era (GTPase Era), Pseudomonas aeruginosa

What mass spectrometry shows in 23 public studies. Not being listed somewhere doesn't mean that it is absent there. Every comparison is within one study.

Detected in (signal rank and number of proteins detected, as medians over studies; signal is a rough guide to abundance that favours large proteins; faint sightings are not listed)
  cultured cells (Pseudomonas aeruginosa with Pseudomonas phage phiKZ)	rank 580 of 3000 (2 studies, 520 to 640)
  cultured cells	rank 720 of 2700 (19 studies, middle half 600 to 970)
  cultured cells (Pseudomonas aeruginosa with Pseudomonas phage WCHPA-P1)	rank 940 of 3400 (1 study)
  intracellular in epithelial cells (Pseudomonas aeruginosa with Homo sapiens)	rank 1300 of 4200 (1 study)

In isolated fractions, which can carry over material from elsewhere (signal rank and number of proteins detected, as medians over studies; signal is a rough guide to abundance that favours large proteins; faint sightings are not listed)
  cultured cells, soluble fraction	rank 590 of 2200 (1 study)

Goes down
  oxaborole-resistant mutant 5 vs wild type, in Pseudomonas aeruginosa cultured in LB medium to early stationary phase: 1.7-fold (n=4)
  oxaborole-resistant mutant 7 vs wild type, in Pseudomonas aeruginosa cultured in LB medium to early stationary phase: 1.5-fold (n=4)

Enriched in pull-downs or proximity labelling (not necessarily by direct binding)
  heme probe IW39 vs DMSO, cells grown in minimal medium, in probe-labelled, biotin-enriched proteins from Pseudomonas aeruginosa PAO1 cells: 2.8-fold (n=4)
  heme probe IW28 vs DMSO, in probe-labelled, biotin-enriched proteins from Pseudomonas aeruginosa PAO1 cells: 2.3-fold (n=4)